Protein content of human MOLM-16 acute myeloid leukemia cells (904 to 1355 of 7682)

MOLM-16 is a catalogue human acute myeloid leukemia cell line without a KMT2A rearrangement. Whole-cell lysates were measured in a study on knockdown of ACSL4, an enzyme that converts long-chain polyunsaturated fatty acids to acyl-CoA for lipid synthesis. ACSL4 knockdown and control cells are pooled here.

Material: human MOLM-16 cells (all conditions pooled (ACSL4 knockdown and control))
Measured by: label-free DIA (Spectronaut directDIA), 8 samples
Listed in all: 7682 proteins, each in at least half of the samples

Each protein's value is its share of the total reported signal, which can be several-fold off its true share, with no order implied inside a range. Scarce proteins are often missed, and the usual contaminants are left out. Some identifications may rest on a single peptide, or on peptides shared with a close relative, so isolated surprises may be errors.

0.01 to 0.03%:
Aladin (AAAS); ATP-binding cassette sub-family F member 2 (ABCF2); ATP-binding cassette sub-family F member 3 (ABCF3); 3-ketoacyl-CoA thiolase, mitochondrial (ACAA2); Acetyl-CoA acetyltransferase, cytosolic (ACAT2); Cytoplasmic aconitate hydratase (ACO1); Aconitate hydratase, mitochondrial (ACO2); Fatty acid CoA ligase Acsl3 (ACSL3); Beta-actin-like protein 2 (ACTBL2); Double-stranded RNA-specific adenosine deaminase (ADAR); Alpha-adducin (ADD1); Alcohol dehydrogenase class-3 (ADH5); Adipose-secreted signaling protein (ADISSP); Adenylosuccinate lyase (ADSL); Acylglycerol kinase, mitochondrial (AGK); Alkyldihydroxyacetonephosphate synthase, peroxisomal (AGPS); Aminoacyl tRNA synthase complex-interacting multifunctional protein 2 (AIMP2); Aldehyde dehydrogenase 1A1 (ALDH1A1); Acidic leucine-rich nuclear phosphoprotein 32 family member E (ANP32E); AP-1 complex subunit gamma-1 (AP1G1).
AP-1 complex subunit mu-1 (AP1M1); AP-2 complex subunit sigma (AP2S1); Apolipoprotein E (APOE); RNA helicase aquarius (AQR); Rho guanine nucleotide exchange factor 1 (ARHGEF1); PRA1 family protein 3 (ARL6IP5); Armadillo repeat-containing protein 6 (ARMC6); Armadillo repeat-containing X-linked protein 5 (ARMCX5); Beta-arrestin-1 (ARRB1); Sodium/potassium-transporting ATPase subunit beta-3 (ATP1B3); ATP synthase F(1) complex subunit epsilon, mitochondrial (ATP5F1E/ATP5F1EP2); V-type proton ATPase catalytic subunit A (ATP6V1A); V-type proton ATPase subunit H (ATP6V1H); Ataxin-2 (ATXN2); B-cell receptor-associated protein 31 (BCAP31); Branched-chain-amino-acid aminotransferase, cytosolic (BCAT1); Bcl-2-associated transcription factor 1 (BCLAF1); 3'(2'),5'-bisphosphate nucleotidase 1 (BPNT1); Bromodomain-containing protein 4 (BRD4); Tyrosine-protein kinase BTK (BTK).
Complement component 1 Q subcomponent-binding protein, mitochondrial (C1QBP); Calcium-binding protein 39 (CAB39); Calumenin (CALU); Caprin-1 (CAPRIN1); Cysteine--tRNA ligase, cytoplasmic (CARS1); Carbonyl reductase [NADPH] 1 (CBR1); Leukocyte surface antigen CD47 (CD47); Cyclin-dependent kinase 11B (CDK11B); Cyclin-dependent kinase 2 (CDK2); Cyclin-dependent kinase 6 (CDK6); Cyclin-dependent kinase 9 (CDK9); Protein CDV3 homolog (CDV3); Coiled-coil-helix-coiled-coil-helix domain-containing protein 2 (CHCHD2); Cysteine and histidine-rich domain-containing protein 1 (CHORDC1); Inhibitor of nuclear factor kappa-B kinase subunit alpha (CHUK); Anamorsin (CIAPIN1); CDGSH iron-sulfur domain-containing protein 2 (CISD2); Cytoskeleton-associated protein 5 (CKAP5); Clustered mitochondria protein homolog (CLUH); Carboxymethylenebutenolidase homolog (CMBL).
CCR4-NOT transcription complex subunit 1 (CNOT1); 2',3'-cyclic-nucleotide 3'-phosphodiesterase (CNP); Coatomer subunit epsilon (COPE); Coatomer subunit gamma-1 (COPG1); COP9 signalosome complex subunit 3 (COPS3); COP9 signalosome complex subunit 4 (COPS4); COP9 signalosome complex subunit 6 (COPS6); Ubiquinone biosynthesis monooxygenase COQ6, mitochondrial (COQ6); Coronin-1B (CORO1B); Coactosin-like protein (COTL1); Cytochrome c oxidase subunit 6C (COX6C); Cleavage and polyadenylation specificity factor subunit 1 (CPSF1); Cleavage and polyadenylation specificity factor subunit 2 (CPSF2); Rootletin (CROCC); Quinone oxidoreductase (CRYZ); Casein kinase II subunit alpha (CSNK2A1); Casein kinase II subunit beta (CSNK2B); CTP synthase 1 (CTPS1); Dipeptidyl peptidase 1 (CTSC); Cathepsin S (CTSS).
Cullin-1 (CUL1); Cullin-3 (CUL3); Cytochrome c1, heme protein, mitochondrial (CYC1); Cytoplasmic FMR1-interacting protein 1 (CYFIP1); DCN1-like protein 5 (DCUN1D5); Probable ATP-dependent RNA helicase DDX47 (DDX47); Diablo IAP-binding mitochondrial protein (DIABLO); Exosome complex exonuclease RRP44 (DIS3); H/ACA ribonucleoprotein complex subunit DKC1 (DKC1); DnaJ homolog subfamily B member 1 (DNAJB1); Aspartyl aminopeptidase (DNPEP); Thymidylate kinase (DTYMK); Cytoplasmic dynein 1 intermediate chain 2 (DYNC1I2); Enhancer of mRNA-decapping protein 3 (EDC3); EF-hand domain-containing protein D2 (EFHD2); EH domain-containing protein 1 (EHD1); Eukaryotic translation initiation factor 1b (EIF1B); Eukaryotic translation initiation factor 2A (EIF2A); Translation initiation factor eIF2B subunit gamma (EIF2B3); Translation initiation factor eIF2B subunit delta (EIF2B4).
Translation initiation factor eIF2B subunit epsilon (EIF2B5); Eukaryotic translation initiation factor 3 subunit K (EIF3K); Eukaryotic translation initiation factor 4 gamma 3 (EIF4G3); Zinc phosphodiesterase ELAC protein 2 (ELAC2); Engulfment and cell motility protein 1 (ELMO1); ER membrane protein complex subunit 1 (EMC1); taurus) similar to C4b-binding protein alpha chain (ENSEMBL:ENSBTAP00000034412); Protein 4.1 (EPB41); Band 4.1-like protein 2 (EPB41L2); Ephrin type-B receptor 4 (EPHB4); Erlin-2 (ERLIN2); ERO1-like protein alpha (ERO1A); Persulfide dioxygenase ETHE1, mitochondrial (ETHE1); Exosome complex component RRP41 (EXOSC4); Protein FAM98B (FAM98B); Farnesyl pyrophosphate synthase (FDPS); Peptidyl-prolyl cis-trans isomerase FKBP2 (FKBP2); Peptidyl-prolyl cis-trans isomerase FKBP5 (FKBP5); Protein flightless-1 homolog (FLII); Filamin-B (FLNB).
RNA-binding protein FXR1 (FXR1); H/ACA ribonucleoprotein complex subunit 1 (GAR1); Transcriptional repressor p66-alpha (GATAD2A); Glutamate--cysteine ligase catalytic subunit (GCLC); Elongation factor G, mitochondrial (GFM1); Glutamine--fructose-6-phosphate aminotransferase [isomerizing] 1 (GFPT1); Growth hormone-inducible transmembrane protein (GHITM); Glyoxalase domain-containing protein 4 (GLOD4); GDP-mannose 4,6 dehydratase (GMDS); Guanine nucleotide-binding protein G(i) subunit alpha-3 (GNAI3); Glycerol-3-phosphate dehydrogenase, mitochondrial (GPD2); COP9 signalosome complex subunit 1 (GPS1); Growth factor receptor-bound protein 2 (GRB2); Glutamate-rich WD repeat-containing protein 1 (GRWD1); Eukaryotic peptide chain release factor GTP-binding subunit ERF3A (GSPT1); Glutathione S-transferase kappa 1 (GSTK1); Glutathione S-transferase Mu 3 (GSTM3); Histone H1.0 (H1-0); Histone H1.3 (H1-3); Very-long-chain (3R)-3-hydroxyacyl-CoA dehydratase 3 (HACD3).
Hydroxyacyl-coenzyme A dehydrogenase, mitochondrial (HADH); Histone acetyltransferase type B catalytic subunit (HAT1); Host cell factor 1 (HCFC1); Hematopoietic lineage cell-specific protein (HCLS1); Histone deacetylase 2 (HDAC2); Vigilin (HDLBP); Signal peptide peptidase (HM13); Porphobilinogen deaminase (HMBS); Heterogeneous nuclear ribonucleoprotein A/B (HNRNPAB); Heterogeneous nuclear ribonucleoprotein H2 (HNRNPH2); Peroxisomal multifunctional enzyme type 2 (HSD17B4); Heat shock 70 kDa protein 4L (HSPA4L); Hsp70-binding protein 1 (HSPBP1); E3 ubiquitin-protein ligase HUWE1 (HUWE1); Isocitrate dehydrogenase [NAD] subunit alpha, mitochondrial (IDH3A); Protein Red (IK); Inositol monophosphatase 1 (IMPA1); Inosine-5'-monophosphate dehydrogenase 1 (IMPDH1); Importin-4 (IPO4); Isochorismatase domain-containing protein 1 (ISOC1).
Isovaleryl-CoA dehydrogenase, mitochondrial (IVD); Kinesin-like protein KIF15 (KIF15); Kinesin-like protein KIF2C (KIF2C); Importin subunit alpha-3 (KPNA4); Importin subunit alpha-7 (KPNA6); Glutathione S-transferase LANCL1 (LANCL1); La-related protein 1 (LARP1); Galectin-9 (LGALS9); Protein ERGIC-53 (LMAN1); Leucine-rich repeat-containing protein 40 (LRRC40); Protein LSM14 homolog A (LSM14A); U6 snRNA-associated Sm-like protein LSm2 (LSM2); Putative RNA-binding protein Luc7-like 1 (LUC7L); Luc7-like protein 3 (LUC7L3); Latexin (LXN); Cell growth-regulating nucleolar protein (LYAR); Acyl-protein thioesterase 1 (LYPLA1); Cation-dependent mannose-6-phosphate receptor (M6PR); ADP-ribose glycohydrolase MACROD1 (MACROD1); Protein mago nashi homolog (MAGOH).
Microtubule-associated protein 1 light chain 3 beta 2 (MAP1LC3B2/MAP1LC3B); Dual specificity mitogen-activated protein kinase kinase 1 (MAP2K1); Dual specificity mitogen-activated protein kinase kinase 4 (MAP2K4); Microtubule-associated protein 4 (MAP4); Mitogen-activated protein kinase kinase kinase kinase 4 (MAP4K4); Mitogen-activated protein kinase 1 (MAPK1); Microtubule-associated protein RP/EB family member 1 (MAPRE1); NAD-dependent malic enzyme, mitochondrial (ME2); 7SK snRNA methylphosphate capping enzyme (MEPCE); tRNA (guanine-N(7)-)-methyltransferase (METTL1); MMS19 nucleotide excision repair protein homolog (MMS19); MOB kinase activator 1B (MOB1B); MORC family CW-type zinc finger protein 3 (MORC3); 3-mercaptopyruvate sulfurtransferase (MPST); Small ribosomal subunit protein uS2m (MRPS2); Small ribosomal subunit protein mS23 (MRPS23); Small ribosomal subunit protein mS27 (MRPS27); Small ribosomal subunit protein mS34 (MRPS34); DNA mismatch repair protein Msh2 (MSH2); DNA mismatch repair protein Msh6 (MSH6).
ATP synthase F(0) complex subunit a (MT-ATP6); S-methyl-5'-thioadenosine phosphorylase (MTAP); Monofunctional C1-tetrahydrofolate synthase, mitochondrial (MTHFD1L); Bifunctional methylenetetrahydrofolate dehydrogenase/cyclohydrolase, mitochondrial (MTHFD2); Exosome RNA helicase MTR4 (MTREX); Myeloid-associated differentiation marker (MYADM); Myb-binding protein 1A (MYBBP1A); Unconventional myosin-XV (MYO15A); N-alpha-acetyltransferase 15, NatA auxiliary subunit (NAA15); N-alpha-acetyltransferase 50 (NAA50); NEDD8-activating enzyme E1 regulatory subunit (NAE1); N-acetyl-D-glucosamine kinase (NAGK); Alpha-soluble NSF attachment protein (NAPA); Nuclear cap-binding protein subunit 1 (NCBP1); NADH dehydrogenase [ubiquinone] 1 alpha subcomplex subunit 10, mitochondrial (NDUFA10); NADH dehydrogenase [ubiquinone] 1 alpha subcomplex subunit 13 (NDUFA13); Cytochrome c oxidase subunit NDUFA4 (NDUFA4); NADH dehydrogenase [ubiquinone] 1 alpha subcomplex subunit 8 (NDUFA8); NADH dehydrogenase [ubiquinone] 1 alpha subcomplex subunit 9, mitochondrial (NDUFA9); NADH-ubiquinone oxidoreductase 75 kDa subunit, mitochondrial (NDUFS1).
NADH dehydrogenase [ubiquinone] flavoprotein 1, mitochondrial (NDUFV1); Adaptin ear-binding coat-associated protein 2 (NECAP2); H/ACA ribonucleoprotein complex subunit 2 (NHP2); Protein NipSnap homolog 3A (NIPSNAP3A); Nucleoplasmin-3 (NPM3); GTPase NRas (NRAS); Vesicle-fusing ATPase (NSF); NSFL1 cofactor p47 (NSFL1C); Cytosolic purine 5'-nucleotidase (NT5C2); NudC domain-containing protein 1 (NUDCD1); Nuclear mitotic apparatus protein 1 (NUMA1); Nuclear pore complex protein Nup214 (NUP214); Nucleoporin Nup43 (NUP43); Protein O-GlcNAcase (OGA); tRNA N6-adenosine threonylcarbamoyltransferase (OSGEP); Polyadenylate-binding protein 1-like (PABPC1L); Platelet-activating factor acetylhydrolase IB subunit beta (PAFAH1B1); Serine/threonine-protein kinase PAK 1 (PAK1); PAX3- and PAX7-binding protein 1 (PAXBP1); Protein-L-isoaspartate(D-aspartate) O-methyltransferase (PCMT1).
PEST proteolytic signal-containing nuclear protein (PCNP); Ethanolamine-phosphate cytidylyltransferase (PCYT2); Protein RRP5 homolog (PDCD11); PDZ and LIM domain protein 7 (PDLIM7); Proline-, glutamic acid- and leucine-rich protein 1 (PELP1); Pescadillo homolog (PES1); ATP-dependent 6-phosphofructokinase, liver type (PFKL); ATP-dependent 6-phosphofructokinase, platelet type (PFKP); Profilin-3 (PFN3); Phosphopentomutase (PGM2); PHD finger protein 6 (PHF6); Phosphatidylinositol 5-phosphate 4-kinase type-2 alpha (PIP4K2A); PITH domain-containing protein 1 (PITHD1); Phosphatidylinositol transfer protein beta isoform (PITPNB); Putative phospholipase B-like 2 (PLBD2); Plasminogen receptor (KT) (PLGRKT); Serine/threonine-protein kinase PLK1 (PLK1); Multifunctional procollagen lysine hydroxylase and glycosyltransferase LH3 (PLOD3); Protein PML (PML); Pinin (PNN).
Polyribonucleotide nucleotidyltransferase 1, mitochondrial (PNPT1); DNA polymerase delta catalytic subunit (POLD1); DNA-directed RNA polymerases I and III subunit RPAC1 (POLR1C); DNA-directed RNA polymerase II subunit RPB2 (POLR2B); DNA-directed RNA polymerases I, II, and III subunit RPABC1 (POLR2E); NADPH--cytochrome P450 reductase (POR); Amidophosphoribosyltransferase (PPAT); Peptidyl-prolyl cis-trans isomerase H (PPIH); Protein phosphatase 1G (PPM1G); Protein phosphatase methylesterase 1 (PPME1); Serine/threonine-protein phosphatase PP1-beta catalytic subunit (PPP1CB); Serine/threonine-protein phosphatase 1 regulatory subunit 10 (PPP1R10); Protein phosphatase 1 regulatory subunit 12A (PPP1R12A); Protein phosphatase 1 regulatory subunit 7 (PPP1R7); Palmitoyl-protein thioesterase 1 (PPT1); 5'-AMP-activated protein kinase subunit gamma-1 (PRKAG1); cAMP-dependent protein kinase type I-alpha regulatory subunit (PRKAR1A); Protein kinase C beta type (PRKCB); U4/U6 small nuclear ribonucleoprotein Prp3 (PRPF3); U4/U6 small nuclear ribonucleoprotein Prp4 (PRPF4).
Ribose-phosphate pyrophosphokinase 1 (PRPS1); Protein PRRC2A (PRRC2A); Peroxiredoxin-like 2A (PRXL2A); 26S proteasome non-ATPase regulatory subunit 4 (PSMD4); 26S proteasome non-ATPase regulatory subunit 6 (PSMD6); 26S proteasome non-ATPase regulatory subunit 7 (PSMD7); Proteasome activator complex subunit 2 (PSME2); Proteasome activator complex subunit 3 (PSME3); Tyrosine-protein phosphatase non-receptor type 11 (PTPN11); Receptor-type tyrosine-protein phosphatase C (PTPRC); Peptidyl-tRNA hydrolase 2, mitochondrial (PTRH2); Pseudouridylate synthase 1 homolog (PUS1); Pseudouridylate synthase 7 homolog (PUS7); Glycogen phosphorylase, liver form (PYGL); Partner of Y14 and mago (PYM1); Putative Ras-related protein Rab-1C (RAB1C); Ras-related protein Rab-21 (RAB21); Ras-related protein Rab-6B (RAB6B); Ras-related protein Rab-8A (RAB8A); E3 SUMO-protein ligase RanBP2 (RANBP2).
Ras-related protein Rap-1A (RAP1A); Ras-related protein Rap-2b (RAP2B); Histone-binding protein RBBP7 (RBBP7); RNA-binding protein 14 (RBM14); Splicing factor 45 (RBM17); RNA-binding protein 42 (RBM42); RNA-binding protein 4B (RBM4B); Replication factor C subunit 2 (RFC2); RANBP2-like and GRIP domain-containing protein 8 (RGPD8); GTP-binding protein Rheb (RHEB); Aminopeptidase B (RNPEP); RNA-binding protein RO60 (RO60); Replication protein A 32 kDa subunit (RPA2); Replication protein A 14 kDa subunit (RPA3); Large ribosomal subunit protein eL32 (RPL32); Large ribosomal subunit protein eL39 (RPL39/RPL39P5); Large ribosomal subunit protein P2 (RPLP2); Small ribosomal subunit protein uS14 (RPS29); Ribonucleoside-diphosphate reductase large subunit (RRM1); Ribonucleoside-diphosphate reductase subunit M2 (RRM2).
Ribosomal L1 domain-containing protein 1 (RSL1D1); RNA 3'-terminal phosphate cyclase (RTCA); RNA polymerase-associated protein RTF1 homolog (RTF1); Reticulon-3 (RTN3); RNA transcription, translation and transport factor protein (RTRAF); Rotatin (RTTN); Scaffold attachment factor B1 (SAFB); Sorting and assembly machinery component 50 homolog (SAMM50); Histone deacetylase complex subunit SAP18 (SAP18); Small COPII coat GTPase SAR1A (SAR1A); U4/U6.U5 tri-snRNP-associated protein 1 (SART1); Saccharopine dehydrogenase-like oxidoreductase (SCCPDH); Sec1 family domain-containing protein 1 (SCFD1); Sterol carrier protein 2 (SCP2); Serine dehydratase-like (SDSL); Protein SEC13 homolog (SEC13); SEC23-interacting protein (SEC23IP); Protein transport protein Sec24C (SEC24C); Protein transport protein Sec61 subunit beta (SEC61B); Septin-9 (SEPTIN9).
Serpin B8 (SERPINB8); Serpin B9 (SERPINB9); Splicing factor 1 (SF1); Sideroflexin-1 (SFXN1); Endophilin-B1 (SH3GLB1); Monocarboxylate transporter 1 (SLC16A1); Electrogenic aspartate/glutamate antiporter SLC25A12, mitochondrial (SLC25A12); Mitochondrial carnitine/acylcarnitine carrier protein (SLC25A20); Mitochondrial adenyl nucleotide antiporter SLC25A24 (SLC25A24); Solute carrier family 2, facilitated glucose transporter member 1 (SLC2A1); SWI/SNF-related matrix-associated actin-dependent regulator of chromatin subfamily A member 4 (SMARCA4); SWI/SNF complex subunit SMARCC1 (SMARCC1); Structural maintenance of chromosomes protein 1A (SMC1A); Structural maintenance of chromosomes protein 2 (SMC2); WD40 repeat-containing protein SMU1 (SMU1); U5 small nuclear ribonucleoprotein 40 kDa protein (SNRNP40); Small nuclear ribonucleoprotein F (SNRPF); Putative small nuclear ribonucleoprotein G-like protein 15 (SNRPGP15/SNRPG); SNW domain-containing protein 1 (SNW1); Sorting nexin-1 (SNX1).
Protein SON (SON); Signal peptidase complex subunit 2 (SPCS2); Serine palmitoyltransferase 1 (SPTLC1); Signal recognition particle subunit SRP54 (SRP54); Signal recognition particle subunit SRP72 (SRP72); Signal recognition particle receptor subunit beta (SRPRB); Serine/arginine-rich splicing factor 10 (SRSF10); Serine/arginine-rich splicing factor 5 (SRSF5); Serine/arginine-rich splicing factor 9 (SRSF9); Signal transducer and activator of transcription 1-alpha/beta (STAT1); Signal transducer and activator of transcription 3 (STAT3); Stromal interaction molecule 1 (STIM1); Serine/threonine-protein kinase 24 (STK24); Stomatin (STOM); Dolichyl-diphosphooligosaccharide--protein glycosyltransferase subunit STT3B (STT3B); Syntaxin-binding protein 3 (STXBP3); Succinate--CoA ligase [ADP-forming] subunit beta, mitochondrial (SUCLA2); Succinate--CoA ligase [ADP/GDP-forming] subunit alpha, mitochondrial (SUCLG1); Transcription elongation factor SPT5 (SUPT5H); TAR DNA-binding protein 43 (TARDBP).
Transcription elongation factor A protein 1 (TCEA1); Transcription elongation regulator 1 (TCERG1); T-complex protein 11-like protein 2 (TCP11L2); Very-long-chain enoyl-CoA reductase (TECR); Transcription factor A, mitochondrial (TFAM); Transforming growth factor beta-1 proprotein (TGFB1); THO complex subunit 2 (THOC2); THUMP domain-containing protein 1 (THUMPD1); Thymocyte nuclear protein 1 (THYN1); Cytotoxic granule associated RNA binding protein TIA1 (TIA1); Nucleolysin TIAR (TIAL1); Protein timeless homolog (TIMELESS); Transmembrane 9 superfamily member 4 (TM9SF4); Transmembrane emp24 domain-containing protein 10 (TMED10); Transmembrane protein 128 (TMEM128); Tropomodulin-1 (TMOD1); Mitochondrial import receptor subunit TOM20 homolog (TOMM20); Mitochondrial import receptor subunit TOM70 (TOMM70); Torsin-4A (TOR4A); Thiopurine S-methyltransferase (TPMT).
Tripeptidyl-peptidase 2 (TPP2); Nucleoprotein TPR (TPR); Phosphatidylinositol 3,4,5-trisphosphate 3-phosphatase TPTE2 (TPTE2); Transformer-2 protein homolog alpha (TRA2A); tRNA methyltransferase 10 homolog C (TRMT10C); Translin (TSN); Tubulin alpha-3C chain (TUBA3C/TUBA3D); Tubulin beta-4A chain (TUBB4A); Tubulin beta-6 chain (TUBB6); Tubulin gamma-1 chain (TUBG1); Twinfilin-2 (TWF2); Thioredoxin domain-containing protein 17 (TXNDC17); Thioredoxin reductase 1, cytoplasmic (TXNRD1); NEDD8-activating enzyme E1 catalytic subunit (UBA3); Ubiquitin-associated protein 2-like (UBAP2L); Ubiquitin-conjugating enzyme E2 K (UBE2K); Ubiquitin-conjugating enzyme E2 variant 2 (UBE2V2); E3 ubiquitin-protein ligase UBR4 (UBR4); Nucleolar transcription factor 1 (UBTF); UBX domain-containing protein 1 (UBXN1).
UDP-glucose:glycoprotein glucosyltransferase 1 (UGGT1); Uridine 5'-monophosphate synthase (UMPS); Cytochrome b-c1 complex subunit 9 (UQCR10); Nucleolar pre-ribosomal-associated protein 1 (URB1); General vesicular transport factor p115 (USO1); Ubiquitin carboxyl-terminal hydrolase 11 (USP11); Ubiquitin carboxyl-terminal hydrolase 14 (USP14); Ubiquitin carboxyl-terminal hydrolase 15 (USP15); Ubiquitin carboxyl-terminal hydrolase 4 (USP4); Ubiquitin carboxyl-terminal hydrolase 7 (USP7); Ubiquitin carboxyl-terminal hydrolase 9X (USP9X); Vinculin (VCL); Vacuolar protein sorting-associated protein 29 (VPS29); Vacuolar protein sorting-associated protein 4B (VPS4B); Serine/threonine-protein kinase VRK1 (VRK1); Vacuolar protein sorting-associated protein VTA1 homolog (VTA1); WD repeat-containing protein 18 (WDR18); WD repeat-containing protein 5 (WDR5); Serine/threonine-protein kinase WNK1 (WNK1); Exportin-5 (XPO5).
Exportin-T (XPOT); Transcriptional repressor protein YY1 (YY1); Zinc finger CCCH domain-containing protein 15 (ZC3H15); Zinc finger CCCH-type antiviral protein 1 (ZC3HAV1); Centromere/kinetochore protein zw10 homolog (ZW10).

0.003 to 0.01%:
ATP synthase F(0) complex subunit j, mitochondrial (ATP5MJ); Coiled-coil domain-containing protein 6 (CCDC6); Cyclic AMP-responsive element-binding protein 1 (CREB1); Protein DDI1 homolog 2 (DDI2); NADH dehydrogenase [ubiquinone] 1 beta subcomplex subunit 4 (NDUFB4); Nucleolar protein 56 (NOP56); Transcription factor p65 (RELA).